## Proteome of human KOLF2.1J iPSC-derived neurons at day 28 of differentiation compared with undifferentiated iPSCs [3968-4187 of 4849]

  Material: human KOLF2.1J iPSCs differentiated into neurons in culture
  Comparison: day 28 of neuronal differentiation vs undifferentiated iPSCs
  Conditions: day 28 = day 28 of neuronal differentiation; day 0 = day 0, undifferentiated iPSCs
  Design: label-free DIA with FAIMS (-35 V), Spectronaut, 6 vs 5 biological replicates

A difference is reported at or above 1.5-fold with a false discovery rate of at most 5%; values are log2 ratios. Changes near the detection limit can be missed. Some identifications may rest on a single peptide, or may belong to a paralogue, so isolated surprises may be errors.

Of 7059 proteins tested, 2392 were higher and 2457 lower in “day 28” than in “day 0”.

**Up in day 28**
NDUFS6 (NADH dehydrogenase [ubiquinone] iron-sulfur protein 6, mitochondrial): +1.0, 6/6 agree, q=0.0005; TSG101 (Tumor susceptibility gene 101 protein): +1.0, 6/6 agree, q=0.002; PCDHA12 (Protocadherin alpha-12): +1.0, 6/6 agree, q=2e-05; AGK (Acylglycerol kinase, mitochondrial): +1.0, 6/6 agree, q=1e-08; RRAGC/RRAGD (Ras-related GTP-binding protein C): +1.0, 6/6 agree, q=5e-07; ELMO2 (Engulfment and cell motility protein 2): +1.0, 6/6 agree, q=2e-08; MECR (Enoyl-[acyl-carrier-protein] reductase, mitochondrial): +1.0, 6/6 agree, q=0.001; PCDH11X (Protocadherin-11 X-linked): +1.0, 2/2 agree, q=0.05; NUAK1 (NUAK family SNF1-like kinase 1): +1.0, 5/5 agree, q=0.0002; AHCYL2 (Adenosylhomocysteinase 3): +1.0, 6/6 agree, q=8e-08; ERGIC1 (Endoplasmic reticulum-Golgi intermediate compartment protein 1): +1.0, 6/6 agree, q=2e-06; PPP2CB (Serine/threonine-protein phosphatase 2A catalytic subunit beta isoform): +1.0, 6/6 agree, q=2e-06; LGALS8 (Galectin-8): +1.0, 6/6 agree, q=0.0002; PREP (Prolyl endopeptidase): +1.0, 6/6 agree, q=2e-08; SPAST (Spastin): +1.0, 6/6 agree, q=1e-07; CKAP4 (Cytoskeleton-associated protein 4): +1.0, 6/6 agree, q=1e-06; NME3 (Nucleoside diphosphate kinase 3): +1.0, 6/6 agree, q=1e-08; OSGEPL1 (tRNA N6-adenosine threonylcarbamoyltransferase, mitochondrial): +1.0, 6/6 agree, q=0.0001; SCAMP3 (Secretory carrier-associated membrane protein 3): +1.0, 6/6 agree, q=0.0003; PFN1 (Profilin-1): +1.0, 6/6 agree, q=0.0002; UBL3 (Ubiquitin-like protein 3): +1.0, 6/6 agree, q=0.006.
CNTNAP2 (Contactin-associated protein-like 2): +1.0, 6/6 agree, q=0.0002; FBXO11 (F-box only protein 11): +1.0, 5/6 agree, q=0.03; EHD3 (EH domain-containing protein 3): +1.0, 6/6 agree, q=4e-06; TTC17 (Tetratricopeptide repeat protein 17): +1.0, 5/6 agree, q=0.02; KDM4B (Lysine-specific demethylase 4B): +1.0, 6/6 agree, q=4e-06; WDR41 (WD repeat-containing protein 41): +1.0, 6/6 agree, q=3e-05; SRGAP2 (SLIT-ROBO Rho GTPase-activating protein 2): +1.0, 6/6 agree, q=3e-06; TSC1 (Hamartin): +1.0, 6/6 agree, q=4e-05; GGA1 (ADP-ribosylation factor-binding protein GGA1): +1.0, 6/6 agree, q=0.0005; GOT2 (Aspartate aminotransferase, mitochondrial): +1.0, 6/6 agree, q=1e-06; FKBP7 (Peptidyl-prolyl cis-trans isomerase FKBP7): +1.0, 5/5 agree, q=0.007; EXOC5 (Exocyst complex component 5): +1.0, 6/6 agree, q=7e-09; SRSF4 (Serine/arginine-rich splicing factor 4): +1.0, 6/6 agree, q=0.0008; ME2 (NAD-dependent malic enzyme, mitochondrial): +1.0, 6/6 agree, q=1e-08; UCKL1 (Uridine-cytidine kinase-like 1): +1.0, 6/6 agree, q=0.006; MTDH (Protein LYRIC): +1.0, 6/6 agree, q=2e-05; B4GAT1 (Beta-1,4-glucuronyltransferase 1): +1.0, 6/6 agree, q=0.02; NRDE2 (Nuclear exosome regulator NRDE2): +1.0, 6/6 agree, q=0.007; ELMO1 (Engulfment and cell motility protein 1): +1.0, 6/6 agree, q=0.007; RNF7 (RING-box protein 2): +1.0, 6/6 agree, q=3e-07; NLGN3 (Neuroligin-3): +1.0, 6/6 agree, q=7e-06.
TMEM106B (Transmembrane protein 106B): +1.0, 6/6 agree, q=0.001; PNPLA8 (Calcium-independent phospholipase A2-gamma): +1.0, 6/6 agree, q=0.002; OLFML2B (Olfactomedin-like protein 2B): +1.0, 5/5 agree, q=0.001; NPEPPS (Puromycin-sensitive aminopeptidase): +1.0, 6/6 agree, q=4e-08; SGSH (N-sulphoglucosamine sulphohydrolase): +1.0, 2/2 agree, q=0.01; PFDN1 (Prefoldin subunit 1): +1.0, 5/5 agree, q=0.01; IGDCC3 (Immunoglobulin superfamily DCC subclass member 3): +1.0, 6/6 agree, q=8e-08; USP47 (Ubiquitin carboxyl-terminal hydrolase 47): +1.0, 6/6 agree, q=7e-08; DECR2 (Peroxisomal 2,4-dienoyl-CoA reductase [(3E)-enoyl-CoA-producing]): +1.0, 6/6 agree, q=0.008; DLGAP1 (Disks large-associated protein 1): +1.0, 6/6 agree, q=0.0008; BBS1 (BBSome complex member BBS1): +1.0, 6/6 agree, q=0.002; OSBPL2 (Oxysterol-binding protein-related protein 2): +1.0, 6/6 agree, q=0.0002; ITGA3 (Integrin alpha-3): +1.0, 6/6 agree, q=2e-05; AP2A1 (AP-2 complex subunit alpha-1): +1.0, 6/6 agree, q=2e-09; WDR48 (WD repeat-containing protein 48): +1.0, 6/6 agree, q=5e-09; ACADVL (Very long-chain specific acyl-CoA dehydrogenase, mitochondrial): +1.0, 6/6 agree, q=2e-07; PTPRA (Receptor-type tyrosine-protein phosphatase alpha): +1.0, 6/6 agree, q=1e-08; NCK2 (Cytoplasmic protein NCK2): +1.0, 6/6 agree, q=5e-09; ACADSB (Short/branched chain specific acyl-CoA dehydrogenase, mitochondrial): +1.0, 6/6 agree, q=9e-07; SELENOI (Ethanolaminephosphotransferase 1): +1.0, 6/6 agree, q=2e-07; PMVK (Phosphomevalonate kinase): +1.0, 6/6 agree, q=0.0006.
FAM200C (Protein FAM200C): +1.0, 4/4 agree, q=0.002; ELFN1 (Protein ELFN1): +1.0, 6/6 agree, q=0.007; SLC12A6 (Solute carrier family 12 member 6): +1.0, 6/6 agree, q=0.001; RTCA (RNA 3'-terminal phosphate cyclase): +1.0, 6/6 agree, q=1e-06; APLP2 (Amyloid beta precursor like protein 2): +1.0, 6/6 agree, q=9e-07; RAB5A (Ras-related protein Rab-5A): +0.9, 6/6 agree, q=3e-07; TBC1D20 (TBC1 domain family member 20): +0.9, 6/6 agree, q=0.0008; ICA1 (Islet cell autoantigen 1): +0.9, 6/6 agree, q=0.0001; COX6B1 (Cytochrome c oxidase subunit 6B1): +0.9, 6/6 agree, q=0.009; MPRIP (Myosin phosphatase Rho-interacting protein): +0.9, 6/6 agree, q=2e-07; CD276 (CD276 antigen): +0.9, 6/6 agree, q=2e-05; GIT2 (ARF GTPase-activating protein GIT2): +0.9, 6/6 agree, q=8e-07; PCCA (Propionyl-CoA carboxylase alpha chain, mitochondrial): +0.9, 6/6 agree, q=4e-08; VPS28 (Vacuolar protein sorting-associated protein 28 homolog): +0.9, 6/6 agree, q=0.0006; ADNP2 (Activity-dependent neuroprotector homeobox protein 2): +0.9, 2/2 agree, q=0.004; AARSD1 (Alanyl-tRNA editing protein Aarsd1): +0.9, 6/6 agree, q=1e-07; TDG (G/T mismatch-specific thymine DNA glycosylase): +0.9, 6/6 agree, q=3e-06; TUBGCP6 (Gamma-tubulin complex component 6): +0.9, 6/6 agree, q=0.0002; ECHS1 (Enoyl-CoA hydratase, mitochondrial): +0.9, 6/6 agree, q=1e-09; PIP5K1A (Phosphatidylinositol 4-phosphate 5-kinase type-1 alpha): +0.9, 6/6 agree, q=0.006; ACTC1/ACTA1 (Actin, alpha cardiac muscle 1): +0.9, 6/6 agree, q=0.0001.
GBE1 (1,4-alpha-glucan-branching enzyme): +0.9, 6/6 agree, q=0.001; ATE1 (Arginyl-tRNA--protein transferase 1): +0.9, 6/6 agree, q=0.001; SLC12A2 (Solute carrier family 12 member 2): +0.9, 5/6 agree, q=0.002; DOCK7 (Dedicator of cytokinesis protein 7): +0.9, 6/6 agree, q=3e-09; PPM1F (Protein phosphatase 1F): +0.9, 6/6 agree, q=6e-05; ENC1 (Ectoderm-neural cortex protein 1): +0.9, 3/3 agree, q=0.003; TRAF6 (TNF receptor-associated factor 6): +0.9, 6/6 agree, q=3e-05; BICD1 (Protein bicaudal D homolog 1): +0.9, 6/6 agree, q=0.0009; ATP5PB (ATP synthase peripheral stalk subunit b, mitochondrial): +0.9, 6/6 agree, q=0.002; IDH1 (Isocitrate dehydrogenase [NADP] cytoplasmic): +0.9, 6/6 agree, q=7e-07; PYROXD1 (Pyridine nucleotide-disulfide oxidoreductase domain-containing protein 1): +0.9, 6/6 agree, q=0.0003; DGKI (Diacylglycerol kinase): +0.9, 6/6 agree, q=0.007; CLEC1A (C-type lectin domain family 1 member A): +0.9, 6/6 agree, q=0.001; ARMH3 (Armadillo-like helical domain-containing protein 3): +0.9, 6/6 agree, q=4e-07; PDXK (Pyridoxal kinase): +0.9, 6/6 agree, q=2e-07; KIF20B (Kinesin-like protein KIF20B): +0.9, 6/6 agree, q=0.04; SIPA1L3 (Signal-induced proliferation-associated 1-like protein 3): +0.9, 6/6 agree, q=4e-05; SAMM50 (Sorting and assembly machinery component 50 homolog): +0.9, 6/6 agree, q=3e-07; EFR3A (Protein EFR3 homolog A): +0.9, 2/2 agree, q=0.003; MT-CO1 (Cytochrome c oxidase subunit 1): +0.9, 6/6 agree, q=2e-05; WIPF2 (WAS/WASL-interacting protein family member 2): +0.9, 6/6 agree, q=4e-05.
AIP (AH receptor-interacting protein): +0.9, 6/6 agree, q=0.002; RAI14 (Ankycorbin): +0.9, 6/6 agree, q=1e-07; SLC25A1 (Tricarboxylate transport protein, mitochondrial): +0.9, 6/6 agree, q=2e-08; ABRAXAS2 (BRISC complex subunit Abraxas 2): +0.9, 6/6 agree, q=8e-08; NDN (Necdin): +0.9, 6/6 agree, q=0.0004.

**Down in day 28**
RLF (Zinc finger protein Rlf): -0.9, 6/6 agree, q=0.001; TRIM4 (E3 ubiquitin-protein ligase TRIM4): -0.9, 6/6 agree, q=0.0003; SRRM1 (Serine/arginine repetitive matrix protein 1): -0.9, 5/6 agree, q=0.01; TRIM62 (E3 ubiquitin-protein ligase TRIM62): -0.9, 5/5 agree, q=0.003; SF3B2 (Splicing factor 3B subunit 2): -0.9, 6/6 agree, q=3e-05; TOX4 (TOX high mobility group box family member 4): -0.9, 6/6 agree, q=6e-06; TMED1 (Transmembrane emp24 domain-containing protein 1): -0.9, 6/6 agree, q=0.005; RPL21 (Large ribosomal subunit protein eL21): -0.9, 6/6 agree, q=0.005; PSMB6 (Proteasome subunit beta type-6): -0.9, 6/6 agree, q=2e-05; TBC1D22A (TBC1 domain family member 22A): -0.9, 5/5 agree, q=0.01; TIAL1 (Nucleolysin TIAR): -0.9, 5/6 agree, q=0.02; INO80C (INO80 complex subunit C): -0.9, 5/5 agree, q=0.0001; SKP1 (S-phase kinase-associated protein 1): -0.9, 6/6 agree, q=0.003; MPV17L2 (Mpv17-like protein 2): -0.9, 6/6 agree, q=0.0002; GBF1 (Golgi-specific brefeldin A-resistance guanine nucleotide exchange factor 1): -0.9, 6/6 agree, q=4e-07; EIF2A (Eukaryotic translation initiation factor 2A): -0.9, 6/6 agree, q=4e-06; SLC27A3 (Long-chain fatty acid transport protein 3): -0.9, 6/6 agree, q=0.0001; OAT (Ornithine aminotransferase, mitochondrial): -0.9, 6/6 agree, q=9e-08; EPHX2 (Bifunctional epoxide hydrolase 2): -0.9, 5/5 agree, q=0.04; THRAP3 (Thyroid hormone receptor-associated protein 3): -0.9, 6/6 agree, q=8e-06; DDX49 (Probable ATP-dependent RNA helicase DDX49): -0.9, 6/6 agree, q=2e-05; CHGA (Chromogranin-A): -0.9, 5/5 agree, q=0.003; ENSA (Alpha-endosulfine): -0.9, 5/5 agree, q=7e-05; CPVL (Probable serine carboxypeptidase CPVL): -0.9, 6/6 agree, q=0.02; CNOT4 (CCR4-NOT transcription complex subunit 4): -0.9, 6/6 agree, q=2e-05; SLC20A2 (Sodium-dependent phosphate transporter 2): -0.9, 3/3 agree, q=0.008; SP2 (Transcription factor Sp2): -0.9, 6/6 agree, q=0.0002; TOP1 (DNA topoisomerase 1): -0.9, 6/6 agree, q=8e-05; UBE4B (Ubiquitin conjugation factor E4 B): -0.9, 6/6 agree, q=1e-08.
SYNE2 (Nesprin-2): -0.9, 6/6 agree, q=1e-05; PSIP1 (PC4 and SFRS1-interacting protein): -0.9, 6/6 agree, q=0.0002; MRPL4 (Large ribosomal subunit protein uL4m): -0.9, 6/6 agree, q=0.0003; KIF14 (Kinesin-like protein KIF14): -0.9, 5/5 agree, q=6e-06; DCP2 (m7GpppN-mRNA hydrolase): -0.9, 6/6 agree, q=0.01; ARMCX4 (Armadillo repeat-containing X-linked protein 4): -0.9, 6/6 agree, q=0.0005; U2AF2 (Splicing factor U2AF 65 kDa subunit): -0.9, 6/6 agree, q=2e-05; REXO2 (Oligoribonuclease, mitochondrial): -0.9, 6/6 agree, q=0.002; KPNB1 (Importin subunit beta-1): -0.9, 6/6 agree, q=4e-06; GLA (Alpha-galactosidase A): -0.9, 6/6 agree, q=0.003; ZNF706 (Zinc finger protein 706): -0.9, 6/6 agree, q=1e-06; AAGAB (Alpha- and gamma-adaptin-binding protein p34): -0.9, 6/6 agree, q=0.0007; ARMC6 (Armadillo repeat-containing protein 6): -0.9, 6/6 agree, q=2e-08; PABPC4 (Polyadenylate-binding protein 4): -0.9, 6/6 agree, q=1e-06; POLR3F (DNA-directed RNA polymerase III subunit RPC6): -0.9, 6/6 agree, q=9e-07; ZPR1 (Zinc finger protein ZPR1): -0.9, 6/6 agree, q=0.001; NUP205 (Nuclear pore complex protein Nup205): -0.9, 6/6 agree, q=4e-08; CTBP2 (C-terminal-binding protein 2): -0.9, 4/4 agree, q=0.003; GSPT2 (Eukaryotic peptide chain release factor GTP-binding subunit ERF3B): -0.8, 6/6 agree, q=0.0003; UBE2V1 (Ubiquitin-conjugating enzyme E2 variant 1): -0.8, 6/6 agree, q=0.02; TBL1X (F-box-like/WD repeat-containing protein TBL1X): -0.8, 6/6 agree, q=1e-05; NAA10 (N-alpha-acetyltransferase 10): -0.8, 5/6 agree, q=0.01; H0YHG0 (DnaJ homolog subfamily C member 14): -0.8, 6/6 agree, q=1e-07; PWP1 (Periodic tryptophan protein 1 homolog): -0.8, 6/6 agree, q=0.0005; SMAP (Small acidic protein): -0.8, 6/6 agree, q=0.002; RNPC3 (RNA-binding region-containing protein 3): -0.8, 6/6 agree, q=3e-05; FBXO46 (F-box only protein 46): -0.8, 3/3 agree, q=0.04; TUBG1 (Tubulin gamma-1 chain): -0.8, 6/6 agree, q=8e-05; UPF3B (Regulator of nonsense transcripts 3B): -0.8, 6/6 agree, q=2e-05.
SYT17 (Synaptotagmin-17): -0.8, 6/6 agree, q=0.008; CNPY2 (Protein canopy homolog 2): -0.8, 6/6 agree, q=0.0009; NCBP3 (Nuclear cap-binding protein subunit 3): -0.8, 6/6 agree, q=0.008; KDM8 (Bifunctional peptidase and arginyl-hydroxylase JMJD5): -0.8, 6/6 agree, q=0.01; JPT2 (Jupiter microtubule associated homolog 2): -0.8, 6/6 agree, q=0.003; ADAR (Double-stranded RNA-specific adenosine deaminase): -0.8, 6/6 agree, q=3e-08; RPS13 (Small ribosomal subunit protein uS15): -0.8, 6/6 agree, q=0.0003; TCERG1 (Transcription elongation regulator 1): -0.8, 6/6 agree, q=8e-06; RXRB (Retinoic acid receptor RXR-beta): -0.8, 6/6 agree, q=0.0002; MRPS18B (Small ribosomal subunit protein mS40): -0.8, 6/6 agree, q=2e-05; FCF1 (rRNA-processing protein FCF1 homolog): -0.8, 6/6 agree, q=0.0002; RINT1 (RAD50-interacting protein 1): -0.8, 6/6 agree, q=0.001; NUP210 (Nuclear pore membrane glycoprotein 210): -0.8, 6/6 agree, q=3e-08; SLC38A10 (Solute carrier family 38 member 10): -0.8, 4/5 agree, q=0.05; WDR5 (WD repeat-containing protein 5): -0.8, 5/6 agree, q=0.007; TRUB1 (Pseudouridylate synthase TRUB1): -0.8, 6/6 agree, q=0.002; BIRC6 (Dual E2 ubiquitin-conjugating enzyme/E3 ubiquitin-protein ligase BIRC6): -0.8, 6/6 agree, q=1e-08; TMPO (Lamina-associated polypeptide 2, isoform alpha): -0.8, 6/6 agree, q=1e-08; KIF13A (Kinesin-like protein KIF13A): -0.8, 4/4 agree, q=0.02; HMGCS1 (Hydroxymethylglutaryl-CoA synthase, cytoplasmic): -0.8, 6/6 agree, q=2e-08; ITM2C (Integral membrane protein 2C): -0.8, 6/6 agree, q=9e-07; HNRNPM (Heterogeneous nuclear ribonucleoprotein M): -0.8, 6/6 agree, q=7e-09; FKRP (Ribitol 5-phosphate transferase FKRP): -0.8, 3/3 agree, q=0.0003; BTBD2 (BTB/POZ domain-containing protein 2): -0.8, 6/6 agree, q=0.0003; RNGTT (mRNA-capping enzyme): -0.8, 6/6 agree, q=5e-06; SAC3D1 (SAC3 domain-containing protein 1): -0.8, 4/4 agree, q=0.006; PIK3C3 (Phosphatidylinositol 3-kinase catalytic subunit type 3): -0.8, 6/6 agree, q=7e-05; IRF2BP1 (Interferon regulatory factor 2-binding protein 1): -0.8, 6/6 agree, q=7e-05; BANP (Protein BANP): -0.8, 5/5 agree, q=0.003.
RRP9 (U3 small nucleolar RNA-interacting protein 2): -0.8, 6/6 agree, q=4e-05; UBAC1 (Ubiquitin-associated domain-containing protein 1): -0.8, 5/5 agree, q=0.006; OGFOD3 (2-oxoglutarate and iron-dependent oxygenase domain-containing protein 3): -0.8, 6/6 agree, q=0.0002; RPP38 (Ribonuclease P protein subunit p38): -0.8, 6/6 agree, q=7e-07; TM9SF3 (Transmembrane 9 superfamily member 3): -0.8, 6/6 agree, q=2e-05; TRIM9 (E3 ubiquitin-protein ligase TRIM9): -0.8, 6/6 agree, q=0.007; SPATS2 (Spermatogenesis-associated serine-rich protein 2): -0.8, 6/6 agree, q=8e-06; PRCC (Proline-rich protein PRCC): -0.8, 6/6 agree, q=0.0006; RPL36 (Large ribosomal subunit protein eL36): -0.8, 5/6 agree, q=0.009; LAMA5 (Laminin subunit alpha-5): -0.8, 6/6 agree, q=2e-05; HECTD1 (E3 ubiquitin-protein ligase HECTD1): -0.8, 6/6 agree, q=1e-05; PAOX (Peroxisomal N(1)-acetyl-spermine/spermidine oxidase): -0.8, 3/3 agree, q=0.01; TRIM26 (Tripartite motif-containing protein 26): -0.8, 6/6 agree, q=3e-06; UBXN4 (UBX domain-containing protein 4): -0.8, 6/6 agree, q=0.0003; PPIL4 (Peptidyl-prolyl cis-trans isomerase-like 4): -0.8, 6/6 agree, q=4e-05; COG1 (Conserved oligomeric Golgi complex subunit 1): -0.8, 6/6 agree, q=2e-05; ZC3H13 (Zinc finger CCCH domain-containing protein 13): -0.8, 6/6 agree, q=0.0003; PHF6 (PHD finger protein 6): -0.8, 6/6 agree, q=1e-06; APRT (Adenine phosphoribosyltransferase): -0.8, 6/6 agree, q=0.0008; RBBP6 (E3 ubiquitin-protein ligase RBBP6): -0.8, 6/6 agree, q=0.0002; GNG12 (Guanine nucleotide-binding protein G(I)/G(S)/G(O) subunit gamma-12): -0.8, 4/5 agree, q=0.03; TCF20 (Transcription factor 20): -0.8, 6/6 agree, q=0.0006; UBA2 (SUMO-activating enzyme subunit 2): -0.8, 6/6 agree, q=4e-08.